# Saccharomyces cerevisiae NVJ2 (Nucleus-vacuole junction protein 2)

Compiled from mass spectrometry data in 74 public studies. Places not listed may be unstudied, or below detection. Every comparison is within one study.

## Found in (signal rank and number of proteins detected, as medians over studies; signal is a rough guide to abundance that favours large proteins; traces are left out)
- cultured cells; #1400 of 3500 (56 studies, middle half 1200 to 1700)
- meiotic cells; #1300 of 2600 (1 study)
- colonies; #1400 of 2500 (1 study)

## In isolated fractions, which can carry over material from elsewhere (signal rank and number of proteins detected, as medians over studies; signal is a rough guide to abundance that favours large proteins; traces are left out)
- cultured cells, ER membranes, Rtn1 immunoisolation; #31 of 1600 (1 study)
- cultured cells, ER membranes, Elo3 immunoisolation; #100 of 2100 (1 study)
- cultured cells, vacuolar membrane; #170 of 2600 (1 study)
- cultured cells, carbonate-washed membranes; #250 of 2900 (1 study)
- cultured cells, vacuoles; #290 of 1600 (4 studies, 220 to 370)
- cultured cells, nucleus; #510 of 3400 (1 study)
- cultured cells, crude membranes; #700 of 3500 (1 study)
- cultured cells, insoluble fraction; #740 of 3200 (2 studies, 530 to 940)
- cultured cells, 1,000 g pellet; #980 of 3900 (1 study)
- cultured cells, 6,000 g pellet; #1000 of 4000 (1 study)
- cultured cells, 3,000 g pellet; #1000 of 3900 (1 study)

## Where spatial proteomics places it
- endoplasmic reticulum; yeast cells

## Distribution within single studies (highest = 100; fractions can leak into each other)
- fractions of cultured cells: ER membranes, Rtn1 immunoisolation 100, carbonate-washed membranes 14, crude membranes 6, whole 3
- fractions of cultured cells: 30 kDa filter retentate 100, 100 kDa filter retentate 39, 50 kDa filter retentate 38
- fractions of cultured cells: 3,000 g pellet 100, 1,000 g pellet 94, 6,000 g pellet 81, 12,000 g pellet 53, down to 24,000 g pellet 8

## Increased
- wild-type Saccharomyces cerevisiae cells grown in SCD medium; tunicamycin (4 h) vs untreated: 1.5x (n=4)
- chromatin fraction of alpha-factor G1-arrested Saccharomyces cerevisiae cells; Zeocin vs untreated, in wild-type cells: 1.4x (n=3)
- Saccharomyces cerevisiae cells; ethanol vs glucose as carbon source, wild type: 1.9x (n=4)

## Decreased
- Saccharomyces cerevisiae cells; 42 °C for 60 min vs 25 °C, Hsf1-depleted Msn2/4-deleted cells: 2x (n=3)
- Saccharomyces cerevisiae anchor-away strain cells; Hsf1 depletion with Msn2/Msn4 deletion vs control strain, at 37 °C for 30 min: 1.6x (n=3)
- clarified lysate of Saccharomyces cerevisiae BY4742 cells from log-phase culture; desiccated and rehydrated soluble fraction vs total lysate: 2.5x (n=3)

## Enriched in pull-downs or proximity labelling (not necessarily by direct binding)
- cobalt-affinity pull-downs from UV-irradiated Saccharomyces cerevisiae W303 cells; His-Hsc82 pull-down vs untagged strain pull-down: quantified only in His-Hsc82 WT (n=3)
- anti-ALFA pull-downs from Saccharomyces cerevisiae cells; ALFA-tagged Lcb1 lacking transmembrane helix 1 pull-down vs untagged control pull-down: 2x (n=3)

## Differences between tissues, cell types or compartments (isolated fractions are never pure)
- Saccharomyces cerevisiae cells expressing Elo3 bait grown in SCD complete medium; Elo3-isolated ER membranes vs whole cell lysate: 25x higher (n=3)
- Saccharomyces cerevisiae cells expressing Rtn1 bait grown in SCD complete medium; Rtn1-isolated ER membranes vs whole cell lysate: 25x higher (n=3)

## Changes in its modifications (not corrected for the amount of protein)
- S525 phosphorylation (Q06833): Saccharomyces cerevisiae wild-type cells grown in synthetic dextrose complete medium; nitrogen starvation vs exponential growth, wild type: 2.6x higher (n=6)
- S531 phosphorylation (Q06833): Saccharomyces cerevisiae wild-type cells grown in synthetic dextrose complete medium; nitrogen starvation vs exponential growth, wild type: 1.7x higher (n=6)
- S592 phosphorylation (Q06833): Saccharomyces cerevisiae wild-type cells grown in synthetic dextrose complete medium; nitrogen starvation vs exponential growth, wild type: 1.9x higher (n=6)
- S592 phosphorylation (Q06833): Saccharomyces cerevisiae BY4741 cells; starvation vs exponential growth: 4.7x lower (n=2)
- S622 phosphorylation (Q06833): Saccharomyces cerevisiae cells grown in SD medium; 8 days of starvation vs exponential growth, both untreated: 2.2x lower (n=3)
- S622 phosphorylation (Q06833): Saccharomyces cerevisiae BY4741 cells; starvation vs exponential growth: 2.5x lower (n=2)
- S640 phosphorylation (Q06833): Saccharomyces cerevisiae cells grown in SD medium; 8 days of starvation vs exponential growth, both untreated: 3.7x higher (n=3)
- S640 phosphorylation (Q06833): Saccharomyces cerevisiae cells grown in SD medium; heat shock vs exponential growth, both untreated: 2.5x higher (n=3)
- S646 phosphorylation (Q06833): Saccharomyces cerevisiae cells grown in SD medium; 8 days of starvation vs exponential growth, both untreated: 3.1x higher (n=3)
- S646 phosphorylation (Q06833): Saccharomyces cerevisiae cells grown in SD medium; heat shock vs exponential growth, both untreated: 4.4x higher (n=3)
- S646 phosphorylation (Q06833): Saccharomyces cerevisiae BY4741 cells; starvation vs exponential growth: 1.8x higher (n=2)
- S669 phosphorylation (Q06833): Saccharomyces cerevisiae cells grown in synthetic dextrose complete medium; rapamycin for 1 h vs untreated, in npr1 deletion cells: 1.5x lower (n=3)
- S669 phosphorylation (Q06833): Saccharomyces cerevisiae cells grown in SD medium; PKA inhibitor vs untreated, in exponential growth: 2.4x lower (n=3)
- S669 phosphorylation (Q06833): Saccharomyces cerevisiae cells grown in SD medium; 8 days of starvation vs exponential growth, both untreated: 3.2x lower (n=3)
- S669 phosphorylation (Q06833): Saccharomyces cerevisiae BY4741 cells; starvation vs exponential growth: 2.1x higher (n=2)
- S676 phosphorylation (Q06833): Saccharomyces cerevisiae cells grown in synthetic dextrose complete medium; rapamycin for 1 h vs untreated, in npr1 deletion cells: 1.9x higher (n=3)
- S676 phosphorylation (Q06833): Saccharomyces cerevisiae BY4741 cells; starvation vs exponential growth: 18x lower (n=2)
- S714 phosphorylation (Q06833): Saccharomyces cerevisiae cells grown in SD medium; heat shock vs exponential growth, both untreated: quantified only in heat shock untreated (n=3)
- S716 phosphorylation (Q06833): Saccharomyces cerevisiae wild-type cells grown in synthetic dextrose complete medium; nitrogen starvation vs exponential growth, wild type: 1.6x higher (n=6)
- S717 phosphorylation (Q06833): Saccharomyces cerevisiae BY4741 cells; starvation vs exponential growth: 3.8x lower (n=2)
- S720 phosphorylation (Q06833): Saccharomyces cerevisiae BY4741 cells; starvation vs exponential growth: 2.1x lower (n=2)
- S723 phosphorylation (Q06833): Saccharomyces cerevisiae BY4741 cells; starvation vs exponential growth: 2.7x lower (n=2)
- S739 phosphorylation (Q06833): Saccharomyces cerevisiae cells grown in synthetic dextrose complete medium; rapamycin for 1 h vs untreated, in npr1 deletion cells: 3.2x higher (n=3)
- T530 phosphorylation (Q06833): Saccharomyces cerevisiae wild-type cells grown in synthetic dextrose complete medium; nitrogen starvation vs exponential growth, wild type: 2x higher (n=6)